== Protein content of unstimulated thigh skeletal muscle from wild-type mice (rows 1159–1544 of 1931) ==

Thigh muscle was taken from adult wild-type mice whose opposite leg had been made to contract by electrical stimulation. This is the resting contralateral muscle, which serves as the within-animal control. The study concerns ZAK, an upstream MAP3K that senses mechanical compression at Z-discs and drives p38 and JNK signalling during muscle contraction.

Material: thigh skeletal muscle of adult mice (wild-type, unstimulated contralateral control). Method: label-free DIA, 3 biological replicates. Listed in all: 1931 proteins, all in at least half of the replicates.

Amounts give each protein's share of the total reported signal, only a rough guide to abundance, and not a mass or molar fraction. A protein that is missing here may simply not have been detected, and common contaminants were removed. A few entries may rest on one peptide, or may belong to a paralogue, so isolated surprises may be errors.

  Txlnb Beta-taxilin | 21 ppm
  Crip2 Cysteine-rich protein 2 | 21 ppm
  Ak3 GTP:AMP phosphotransferase AK3, mitochondrial | 21 ppm
  Tmem182 Transmembrane protein 182 | 21 ppm
  Fahd1 Oxaloacetate tautomerase FAHD1, mitochondrial | 21 ppm
  Aars1 Alanine--tRNA ligase, cytoplasmic | 20 ppm
  Agk Acylglycerol kinase, mitochondrial | 20 ppm
  Eif3a Eukaryotic translation initiation factor 3 subunit A | 20 ppm
  Ccdc51 Mitochondrial potassium channel | 20 ppm
  Eif2s3x Eukaryotic translation initiation factor 2 subunit 3, X-linked | 20 ppm
  Farsb Phenylalanine--tRNA ligase beta subunit | 20 ppm
  Adrm1 Proteasomal ubiquitin receptor ADRM1 | 20 ppm
  Clpp ATP-dependent Clp protease proteolytic subunit, mitochondrial | 20 ppm
  Ubxn1 UBX domain-containing protein 1 | 20 ppm
  Rtcb RNA-splicing ligase RtcB homolog | 20 ppm
  Cul2 Cullin-2 | 20 ppm
  Atp6v1a V-type proton ATPase catalytic subunit A | 20 ppm
  Pfdn4 Prefoldin subunit 4 | 20 ppm
  Vps35 Vacuolar protein sorting-associated protein 35 | 20 ppm
  Smyd2 N-lysine methyltransferase SMYD2 | 20 ppm
  Fhod1 FH1/FH2 domain-containing protein 1 | 20 ppm
  Psmd4 26S proteasome non-ATPase regulatory subunit 4 | 20 ppm
  Ppid Peptidyl-prolyl cis-trans isomerase D | 20 ppm
  Eif5 Eukaryotic translation initiation factor 5 | 20 ppm
  Rps5 Small ribosomal subunit protein uS7 | 20 ppm
  Gspt1 Eukaryotic peptide chain release factor GTP-binding subunit ERF3A | 20 ppm
  Dad1 Dolichyl-diphosphooligosaccharide--protein glycosyltransferase subunit DAD1 | 20 ppm
  Farsa Phenylalanine--tRNA ligase alpha subunit | 20 ppm
  Ppp2r2a Serine/threonine-protein phosphatase 2A 55 kDa regulatory subunit B alpha isoform | 19 ppm
  Uchl1 Ubiquitin carboxyl-terminal hydrolase isozyme L1 | 19 ppm
  Gnb2 Guanine nucleotide-binding protein G(I)/G(S)/G(T) subunit beta-2 | 19 ppm
  Mrpl16 Large ribosomal subunit protein uL16m | 19 ppm
  Srpra Signal recognition particle receptor subunit alpha | 19 ppm
  Gamt Guanidinoacetate N-methyltransferase | 19 ppm
  Picalm Phosphatidylinositol-binding clathrin assembly protein | 19 ppm
  Lmod3 Leiomodin-3 | 19 ppm
  Synj2bp Synaptojanin-2-binding protein | 19 ppm
  Cops8 COP9 signalosome complex subunit 8 | 19 ppm
  Snd1 Staphylococcal nuclease domain-containing protein 1 | 19 ppm
  Rpia Ribose-5-phosphate isomerase | 19 ppm
  Ufm1 Ubiquitin-fold modifier 1 | 19 ppm
  Mmut Methylmalonyl-CoA mutase, mitochondrial | 19 ppm
  Tfrc Transferrin receptor protein 1 | 19 ppm
  Ighm Immunoglobulin heavy constant mu | 19 ppm
  Ephx1 Epoxide hydrolase 1 | 19 ppm
  Uggt1 UDP-glucose:glycoprotein glucosyltransferase 1 | 19 ppm
  Rcsd1 CapZ-interacting protein | 19 ppm
  Coq5 2-methoxy-6-polyprenyl-1,4-benzoquinol methylase, mitochondrial | 19 ppm
  Asah1 Acid ceramidase | 19 ppm
  Anp32b Acidic leucine-rich nuclear phosphoprotein 32 family member B | 19 ppm
  Iscu Iron-sulfur cluster assembly enzyme ISCU | 19 ppm
  Etfrf1 Electron transfer flavoprotein regulatory factor 1 | 19 ppm
  Itpa Inosine triphosphate pyrophosphatase | 19 ppm
  Septin7 Septin-7 | 18 ppm
  Psmd1 26S proteasome non-ATPase regulatory subunit 1 | 18 ppm
  Apeh Acylamino-acid-releasing enzyme | 18 ppm
  Csrp1 Cysteine and glycine-rich protein 1 | 18 ppm
  Stoml2 Stomatin-like protein 2, mitochondrial | 18 ppm
  Gsr Glutathione reductase, mitochondrial | 18 ppm
  Slc27a1 Long-chain fatty acid transport protein 1 | 18 ppm
  Map2k2 Dual specificity mitogen-activated protein kinase kinase 2 | 18 ppm
  Me3 NADP-dependent malic enzyme, mitochondrial | 18 ppm
  Gpx1 Glutathione peroxidase 1 | 18 ppm
  Eif4e3 Eukaryotic translation initiation factor 4E type 3 | 18 ppm
  Ociad2 OCIA domain-containing protein 2 | 18 ppm
  Suox Sulfite oxidase, mitochondrial | 18 ppm
  Mrpl41 Large ribosomal subunit protein mL41 | 18 ppm
  Mdp1 Magnesium-dependent phosphatase 1 | 18 ppm
  Smtnl1 Smoothelin-like protein 1 | 18 ppm
  Ap2m1 AP-2 complex subunit mu | 18 ppm
  Reep5 Receptor expression-enhancing protein 5 | 18 ppm
  Srsf1 Serine/arginine-rich splicing factor 1 | 18 ppm
  Pigk GPI-anchor transamidase | 18 ppm
  Ppp1cb Serine/threonine-protein phosphatase PP1-beta catalytic subunit | 18 ppm
  Nme1 Nucleoside diphosphate kinase A | 18 ppm
  Kcna7 Potassium voltage-gated channel subfamily A member 7 | 18 ppm
  Gps1 COP9 signalosome complex subunit 1 | 18 ppm
  Postn Periostin | 18 ppm
  Napa Alpha-soluble NSF attachment protein | 18 ppm
  Nceh1 Neutral cholesterol ester hydrolase 1 | 18 ppm
  S100a1 Protein S100-A1 | 18 ppm
  Prob1 Proline-rich basic protein 1 | 17 ppm
  As3mt Arsenite methyltransferase | 17 ppm
  Opa3 Optic atrophy 3 protein homolog | 17 ppm
  Abracl Costars family protein ABRACL | 17 ppm
  Lamtor3 Ragulator complex protein LAMTOR3 | 17 ppm
  Neu2 Sialidase-2 | 17 ppm
  Nt5c3a Cytosolic 5'-nucleotidase 3A | 17 ppm
  Ssb Lupus La protein homolog | 17 ppm
  Selenot Thioredoxin reductase-like selenoprotein T | 17 ppm
  Marchf5 E3 ubiquitin-protein ligase MARCHF5 | 17 ppm
  Maob Amine oxidase [flavin-containing] B | 17 ppm
  Scn4a Sodium channel protein type 4 subunit alpha | 17 ppm
  Cpa3 Mast cell carboxypeptidase A | 17 ppm
  Tkt Transketolase | 17 ppm
  Gda Guanine deaminase | 17 ppm
  Csnk2a1 Casein kinase II subunit alpha | 17 ppm
  Tars1 Threonine--tRNA ligase 1, cytoplasmic | 17 ppm
  Ipo7 Importin-7 | 17 ppm
  Tns1 Tensin-1 | 17 ppm
  Emc7 Endoplasmic reticulum membrane protein complex subunit 7 | 17 ppm
  Tpm4 Tropomyosin alpha-4 chain | 17 ppm
  Eif2s2 Eukaryotic translation initiation factor 2 subunit 2 | 17 ppm
  Prkag1 5'-AMP-activated protein kinase subunit gamma-1 | 17 ppm
  S100a4 Protein S100-A4 | 17 ppm
  Arpc3 Actin-related protein 2/3 complex subunit 3 | 17 ppm
  Btf3l4 Transcription factor BTF3 homolog 4 | 17 ppm
  Map3k20 Mitogen-activated protein kinase kinase kinase 20 | 17 ppm
  Ddx39b Spliceosome RNA helicase Ddx39b | 17 ppm
  Denr Density-regulated protein | 16 ppm
  Pfdn5 Prefoldin subunit 5 | 16 ppm
  Uqcc2 Ubiquinol-cytochrome c reductase complex assembly factor 2 | 16 ppm
  Dctn2 Dynactin subunit 2 | 16 ppm
  Clip1 CAP-Gly domain-containing linker protein 1 | 16 ppm
  Mrpl4 Large ribosomal subunit protein uL4m | 16 ppm
  Acacb Acetyl-CoA carboxylase 2 | 16 ppm
  Naxd ATP-dependent (S)-NAD(P)H-hydrate dehydratase | 16 ppm
  Mospd1 Motile sperm domain-containing protein 1 | 16 ppm
  Sh3glb1 Endophilin-B1 | 16 ppm
  Eif3f Eukaryotic translation initiation factor 3 subunit F | 16 ppm
  Cops7a COP9 signalosome complex subunit 7a | 16 ppm
  Pcyox1 Prenylcysteine oxidase 1 | 16 ppm
  Eif3g Eukaryotic translation initiation factor 3 subunit G | 16 ppm
  Dync1li1 Cytoplasmic dynein 1 light intermediate chain 1 | 16 ppm
  Sirt2 NAD-dependent protein deacetylase sirtuin-2 | 16 ppm
  Mgll Monoglyceride lipase | 16 ppm
  Tpm3-rs7 Tropomyosin 3, related sequence 7 | 16 ppm
  Kpna1 Importin subunit alpha-5 | 16 ppm
  Tmed1 Transmembrane emp24 domain-containing protein 1 | 16 ppm
  Myh10 Myosin-10 | 16 ppm
  Cpne2/Cpne7/Cpne9/… Copine-2 | 16 ppm
  Nedd4 E3 ubiquitin-protein ligase NEDD4 | 16 ppm
  Maip1 m-AAA protease-interacting protein 1, mitochondrial | 16 ppm
  Ppbp Chemokine (C-X-C motif) ligand 7, isoform CRA_b | 16 ppm
  Atp6v1b2 V-type proton ATPase subunit B, brain isoform | 16 ppm
  Glrx5 Glutaredoxin-related protein 5, mitochondrial | 16 ppm
  Ube2b Ubiquitin-conjugating enzyme E2 B | 16 ppm
  Strap Serine-threonine kinase receptor-associated protein | 16 ppm
  Nudt2 Bis(5'-nucleosyl)-tetraphosphatase [asymmetrical] | 15 ppm
  Iars1 Isoleucine--tRNA ligase, cytoplasmic | 15 ppm
  Lactb Serine beta-lactamase-like protein LACTB, mitochondrial | 15 ppm
  Hint2 Adenosine 5'-monophosphoramidase HINT2 | 15 ppm
  Serpinb1a Leukocyte elastase inhibitor A | 15 ppm
  QNG1 Queuosine 5'-phosphate N-glycosylase/hydrolase | 15 ppm
  Mecr Enoyl-[acyl-carrier-protein] reductase, mitochondrial | 15 ppm
  Q8VE95 UPF0598 protein C8orf82 homolog | 15 ppm
  Lasp1 LIM and SH3 domain protein 1 | 15 ppm
  Tmsb10 Thymosin beta-10 | 15 ppm
  Ucp3 Putative mitochondrial transporter UCP3 | 15 ppm
  Snca Alpha-synuclein | 15 ppm
  Vat1 Synaptic vesicle membrane protein VAT-1 homolog | 15 ppm
  Eif3b Eukaryotic translation initiation factor 3 subunit B | 15 ppm
  Apmap Adipocyte plasma membrane-associated protein | 15 ppm
  Psmb7 Proteasome subunit beta type-7 | 15 ppm
  Pfkfb1 6-phosphofructo-2-kinase/fructose-2,6-bisphosphatase 1 | 15 ppm
  Cald1 Caldesmon 1 | 15 ppm
  Ap2b1 AP-2 complex subunit beta | 15 ppm
  Btf3 Transcription factor BTF3 | 15 ppm
  Fetub Fetuin-B | 15 ppm
  Snrpb/Snrpn Small nuclear ribonucleoprotein-associated protein B | 15 ppm
  Pdcd6ip Programmed cell death 6-interacting protein | 15 ppm
  Lcp1 Plastin-2 | 15 ppm
  Fsd2 Fibronectin type III and SPRY domain-containing protein 2 | 15 ppm
  Eml2 Echinoderm microtubule-associated protein-like 2 | 15 ppm
  Lars1 Leucine--tRNA ligase, cytoplasmic | 15 ppm
  Eif3h Eukaryotic translation initiation factor 3 subunit H | 15 ppm
  Ap2a2 AP-2 complex subunit alpha-2 | 15 ppm
  Derl1 Derlin-1 | 15 ppm
  Kcnj11 ATP-sensitive inward rectifier potassium channel 11 | 15 ppm
  Hrg Histidine-rich glycoprotein | 15 ppm
  Ighg1 Ig gamma-1 chain C region, membrane-bound form | 15 ppm
  Abcc9 ATP-binding cassette sub-family C member 9 | 15 ppm
  Alpk3 Alpha-protein kinase 3 | 15 ppm
  Hnrnph2 Heterogeneous nuclear ribonucleoprotein H2 | 15 ppm
  Ufd1 Ubiquitin recognition factor in ER-associated degradation protein 1 | 15 ppm
  U2af2 Splicing factor U2AF 65 kDa subunit | 15 ppm
  Mtres1 Mitochondrial transcription rescue factor 1 | 14 ppm
  Ighg3 Ig gamma-3 chain C region | 14 ppm
  Sgcb Beta-sarcoglycan | 14 ppm
  Plin3 Perilipin-3 | 14 ppm
  Actr1b Beta-centractin | 14 ppm
  Pfdn2 Prefoldin subunit 2 | 14 ppm
  Clu Clusterin | 14 ppm
  Ccdc47 PAT complex subunit CCDC47 | 14 ppm
  Nudt7 Peroxisomal coenzyme A diphosphatase NUDT7 | 14 ppm
  Eif4e Eukaryotic translation initiation factor 4E | 14 ppm
  Pmpca Mitochondrial-processing peptidase subunit alpha | 14 ppm
  Isca2 Iron-sulfur cluster assembly 2 homolog, mitochondrial | 14 ppm
  Rab14 Ras-related protein Rab-14 | 14 ppm
  Mtx1 Metaxin-1 | 14 ppm
  Slc16a1 Monocarboxylate transporter 1 | 14 ppm
  Slirp SRA stem-loop-interacting RNA-binding protein, mitochondrial | 14 ppm
  Ywhaq 14-3-3 protein theta | 14 ppm
  Kera Keratocan | 14 ppm
  Htra2 Serine protease HTRA2, mitochondrial | 14 ppm
  Cpped1 Serine/threonine-protein phosphatase CPPED1 | 14 ppm
  Memo1 Protein MEMO1 | 14 ppm
  Atad3a ATPase family AAA domain-containing protein 3A | 14 ppm
  Mapk9 Mitogen-activated protein kinase 9 | 14 ppm
  Cavin3 Caveolae-associated protein 3 | 14 ppm
  Flad1 FAD synthase | 14 ppm
  Ptgr3 Prostaglandin reductase-3 | 14 ppm
  Ttc38 Tetratricopeptide repeat protein 38 | 14 ppm
  Ddx19a ATP-dependent RNA helicase DDX19A | 14 ppm
  Pdk4 [Pyruvate dehydrogenase (acetyl-transferring)] kinase isozyme 4, mitochondrial | 14 ppm
  Bola1 BolA-like protein 1 | 14 ppm
  Mlip Muscular LMNA-interacting protein | 14 ppm
  Acsl3 Fatty acid CoA ligase Acsl3 | 14 ppm
  Cbfb Core-binding factor subunit beta | 14 ppm
  Sirt5 NAD-dependent protein deacylase sirtuin-5, mitochondrial | 14 ppm
  Dnajb11 DnaJ homolog subfamily B member 11 | 14 ppm
  Hccs Holocytochrome c-type synthase | 14 ppm
  F2 Prothrombin | 14 ppm
  Ndufaf4 NADH dehydrogenase [ubiquinone] 1 alpha subcomplex assembly factor 4 | 14 ppm
  Cacng1 Voltage-dependent calcium channel gamma-1 subunit | 14 ppm
  Tpd52l2 Tumor protein D54 | 14 ppm
  Mvp Major vault protein | 14 ppm
  Map2k4 Dual specificity mitogen-activated protein kinase kinase 4 | 13 ppm
  Minpp1 Multiple inositol polyphosphate phosphatase 1 | 13 ppm
  Spta1 Spectrin alpha chain, erythrocytic 1 | 13 ppm
  Timm50 Mitochondrial import inner membrane translocase subunit TIM50 | 13 ppm
  Ubqln1 Ubiquilin-1 | 13 ppm
  Pitrm1 Presequence protease, mitochondrial | 13 ppm
  Ftl1 Ferritin light chain 1 | 13 ppm
  Ap2a1 AP-2 complex subunit alpha-1 | 13 ppm
  Oxnad1 Oxidoreductase NAD-binding domain-containing protein 1 | 13 ppm
  Tiprl TIP41-like protein | 13 ppm
  Scrn2 Secernin-2 | 13 ppm
  Srsf2 Serine/arginine-rich splicing factor 2 | 13 ppm
  Rps10 Small ribosomal subunit protein eS10 | 13 ppm
  Cyb5a Cytochrome b5 | 13 ppm
  Nans N-acetylneuraminate-9-phosphate synthase | 13 ppm
  Elavl1 ELAV-like protein 1 | 13 ppm
  Abhd16a Phosphatidylserine lipase ABHD16A | 13 ppm
  Vta1 Vacuolar protein sorting-associated protein VTA1 homolog | 13 ppm
  Dynlrb1 Dynein light chain roadblock-type 1 | 13 ppm
  Uqcc1 Ubiquinol-cytochrome c reductase complex assembly factor 1 | 13 ppm
  Tmem38b Trimeric intracellular cation channel type B | 13 ppm
  Fn1 Fibronectin | 13 ppm
  Mrps27 Small ribosomal subunit protein mS27 | 13 ppm
  Tubb6 Tubulin beta-6 chain | 13 ppm
  Cradd Death domain-containing protein CRADD | 13 ppm
  Lamtor1 Ragulator complex protein LAMTOR1 | 13 ppm
  Hnrnpul2 Heterogeneous nuclear ribonucleoprotein U-like protein 2 | 13 ppm
  Alyref THO complex subunit 4 | 13 ppm
  Igkv5-45 Immunoglobulin kappa chain variable 5-45 | 13 ppm
  Arf5 ADP-ribosylation factor 5 | 13 ppm
  Mtarc2 Mitochondrial amidoxime reducing component 2 | 13 ppm
  Hyou1 Hypoxia up-regulated protein 1 | 13 ppm
  Rabggta Geranylgeranyl transferase type-2 subunit alpha | 13 ppm
  Sptbn1 Spectrin beta chain, non-erythrocytic 1 | 13 ppm
  Pdap1 28 kDa heat- and acid-stable phosphoprotein | 12 ppm
  Map2k3 Dual specificity mitogen-activated protein kinase kinase 3 | 12 ppm
  Ank3 Ankyrin-3 | 12 ppm
  Map2k1 Dual specificity mitogen-activated protein kinase kinase 1 | 12 ppm
  Babam2 BRISC and BRCA1-A complex member 2 | 12 ppm
  Fermt2 Fermitin family homolog 2 | 12 ppm
  Rras/Rras2 Ras-related protein R-Ras | 12 ppm
  Enpp7/Enpp4 Ectonucleotide pyrophosphatase/phosphodiesterase family member 7 | 12 ppm
  Tmem167a Protein kish-A | 12 ppm
  Rab21 Ras-related protein Rab-21 | 12 ppm
  Ssr3 Translocon-associated protein subunit gamma | 12 ppm
  Anxa1 Annexin A1 | 12 ppm
  Acsl6 Long-chain-fatty-acid--CoA ligase 6 | 12 ppm
  Camk2d Calcium/calmodulin-dependent protein kinase type II subunit delta | 12 ppm
  Ube2g1 Ubiquitin-conjugating enzyme E2 G1 | 12 ppm
  Gstt1 Glutathione S-transferase theta-1 | 12 ppm
  Sacm1l Phosphatidylinositol-3-phosphatase SAC1 | 12 ppm
  Npm1 Nucleophosmin | 12 ppm
  Larp1 La-related protein 1 | 12 ppm
  Chmp4b Charged multivesicular body protein 4b | 12 ppm
  Vps29 Vacuolar protein sorting-associated protein 29 | 12 ppm
  Timm23 Mitochondrial import inner membrane translocase subunit Tim23 | 12 ppm
  Metap2 Methionine aminopeptidase 2 | 12 ppm
  Ostc Oligosaccharyltransferase complex subunit OSTC | 12 ppm
  Nos1 Nitric oxide synthase 1 | 12 ppm
  Tbc1d1 TBC1 domain family member 1 | 12 ppm
  Txndc5 Thioredoxin domain-containing protein 5 | 12 ppm
  Mfn1 Mitofusin-1 | 12 ppm
  Lancl2 LanC-like protein 2 | 12 ppm
  Atpaf1 ATP synthase mitochondrial F1 complex assembly factor 1 | 12 ppm
  Them6 Protein THEM6 | 12 ppm
  Epb41 Protein 4.1 | 12 ppm
  Dcun1d1 DCN1-like protein 1 | 12 ppm
  Cdipt CDP-diacylglycerol--inositol 3-phosphatidyltransferase | 12 ppm
  Myl6b Myosin light chain 6B | 12 ppm
  Asl Argininosuccinate lyase | 12 ppm
  Gls Glutaminase kidney isoform, mitochondrial | 12 ppm
  Csnk2b Casein kinase II subunit beta | 12 ppm
  Lsm4 U6 snRNA-associated Sm-like protein LSm4 | 12 ppm
  Mtatp6 ATP synthase F(0) complex subunit a | 12 ppm
  Tln2 Talin-2 | 12 ppm
  Tmpo Lamina-associated polypeptide 2, isoforms alpha/zeta | 12 ppm
  Q91V76 Ester hydrolase C11orf54 homolog | 12 ppm
  Skt Sickle tail protein | 12 ppm
  Anxa7 Annexin A7 | 12 ppm
  Emc3 ER membrane protein complex subunit 3 | 12 ppm
  Itga7 Integrin alpha-7 | 12 ppm
  Eif3i Eukaryotic translation initiation factor 3 subunit I | 11 ppm
  Usp15 Ubiquitin carboxyl-terminal hydrolase 15 | 11 ppm
  Akap1 A-kinase anchor protein 1, mitochondrial | 11 ppm
  Rnf123 E3 ubiquitin-protein ligase RNF123 | 11 ppm
  Crk Adapter molecule crk | 11 ppm
  Tsfm Elongation factor Ts, mitochondrial | 11 ppm
  Tars3 Threonine--tRNA ligase 2, cytoplasmic | 11 ppm
  Dmac2l ATP synthase subunit s, mitochondrial | 11 ppm
  Sqor Sulfide:quinone oxidoreductase, mitochondrial | 11 ppm
  Tmx4 Thioredoxin-related transmembrane protein 4 | 11 ppm
  Sec11a Signal peptidase complex catalytic subunit SEC11A | 11 ppm
  Plg Plasminogen | 11 ppm
  Nt5dc3 5'-nucleotidase domain-containing protein 3 | 11 ppm
  Eif2a Eukaryotic translation initiation factor 2A | 11 ppm
  Preb Guanine nucleotide-exchange factor SEC12 | 11 ppm
  Ubr4 E3 ubiquitin-protein ligase UBR4 | 11 ppm
  Gpcpd1 Glycerophosphocholine phosphodiesterase GPCPD1 | 11 ppm
  Plaa Phospholipase A-2-activating protein | 11 ppm
  Tmbim6 Bax inhibitor 1 | 11 ppm
  Gorasp2 Golgi reassembly-stacking protein 2 | 11 ppm
  Phospho1 Phosphoethanolamine/phosphocholine phosphatase | 11 ppm
  Tinagl1 Tubulointerstitial nephritis antigen-like | 11 ppm
  Cisd2 CDGSH iron-sulfur domain-containing protein 2 | 11 ppm
  Prpsap1 Phosphoribosyl pyrophosphate synthase-associated protein 1 | 11 ppm
  Eif3c Eukaryotic translation initiation factor 3 subunit C | 11 ppm
  Tomm70 Mitochondrial import receptor subunit TOM70 | 11 ppm
  Smtn Smoothelin | 11 ppm
  Mlf1 Myeloid leukemia factor 1 | 11 ppm
  Rnpep Aminopeptidase B | 11 ppm
  Mapkapk2 MAP kinase-activated protein kinase 2 | 11 ppm
  Serpina6 Corticosteroid-binding globulin | 11 ppm
  Dnm2 Dynamin-2 | 11 ppm
  Nono Non-POU domain-containing octamer-binding protein | 11 ppm
  Dcun1d2 DCN1-like protein 2 | 11 ppm
  Cma1 Chymase | 11 ppm
  Tubb3 Tubulin beta-3 chain | 11 ppm
  Lamp2 Lysosome-associated membrane glycoprotein 2 | 11 ppm
  Clasp1/Clasp2 CLIP-associating protein 1 | 11 ppm
  G3bp2 Ras GTPase-activating protein-binding protein 2 | 11 ppm
  Pacsin2 Protein kinase C and casein kinase substrate in neurons protein 2 | 11 ppm
  Nae1 NEDD8-activating enzyme E1 regulatory subunit | 11 ppm
  Dync1i2 Cytoplasmic dynein 1 intermediate chain 2 | 10 ppm
  Atp6v0c V-type proton ATPase 16 kDa proteolipid subunit c | 10 ppm
  Cp Ceruloplasmin | 10 ppm
  Ptma Prothymosin alpha | 10 ppm
  Igkv14-126 Ig kappa chain V-V region T1 | 10 ppm
  RtcA RNA 3'-terminal phosphate cyclase | 10 ppm
  Tmed4 Transmembrane emp24 domain-containing protein 4 | 10 ppm
  Xirp2 Xin actin-binding repeat-containing protein 2 | 10 ppm
  Crkl Crk-like protein | 10 ppm
  Pank4 4'-phosphopantetheine phosphatase | 10 ppm
  Flot2 Flotillin-2 | 10 ppm
  Cnbp CCHC-type zinc finger nucleic acid binding protein | 10 ppm
  Matr3 Matrin-3 | 10 ppm
  Dpysl3 Dihydropyrimidinase-related protein 3 | 10 ppm
  Cul1 Cullin-1 | 10 ppm
  Nmnat3 Nicotinamide/nicotinic acid mononucleotide adenylyltransferase 3 | 10 ppm
  Get3 ATPase GET3 | 10 ppm
  Grb2 Growth factor receptor-bound protein 2 | 10 ppm
  Ykt6 Synaptobrevin homolog YKT6 | 10 ppm
  Nap1l1 Nucleosome assembly protein 1-like 1 | 10 ppm
  Fam98a Protein FAM98A | 10 ppm
  Tbrg4 FAST kinase domain-containing protein 4 | 10 ppm
  Cfd Complement factor D | 10 ppm
  Tmem143 Transmembrane protein 143 | 10 ppm
  Nefl Neurofilament light polypeptide | 10 ppm
  Dusp29 Dual specificity phosphatase 29 | 9.9 ppm
  Mipep Mitochondrial intermediate peptidase | 9.9 ppm
  Ano10 Anoctamin-10 | 9.9 ppm
  H2ax Histone H2AX | 9.8 ppm
  Fam114a2 Protein FAM114A2 | 9.8 ppm
  Enoph1 Enolase-phosphatase E1 | 9.8 ppm
  Slc41a3 Solute carrier family 41 member 3 | 9.7 ppm
  Apoc3 Apolipoprotein C-III | 9.7 ppm
  Cul3 Cullin-3 | 9.7 ppm
  Eif3d Eukaryotic translation initiation factor 3 subunit D | 9.7 ppm
  Tsg101 Tumor susceptibility gene 101 protein | 9.7 ppm
  Mylk Myosin light chain kinase, smooth muscle | 9.6 ppm
  Gcdh Glutaryl-CoA dehydrogenase, mitochondrial | 9.6 ppm
  Lrpap1 Alpha-2-macroglobulin receptor-associated protein | 9.6 ppm
  Mapk1 Mitogen-activated protein kinase 1 | 9.6 ppm
  Mrps35 Small ribosomal subunit protein mS35 | 9.5 ppm
  Copz1 Coatomer subunit zeta-1 | 9.5 ppm
  Mtap S-methyl-5'-thioadenosine phosphorylase | 9.5 ppm
  Ehbp1l1 EH domain-binding protein 1-like protein 1 | 9.5 ppm
  Pm20d2 Xaa-Arg dipeptidase | 9.5 ppm
  Prrc1 Protein PRRC1 | 9.5 ppm
  Hdgfl2/Hdgfl3 Hepatoma-derived growth factor-related protein 2 | 9.5 ppm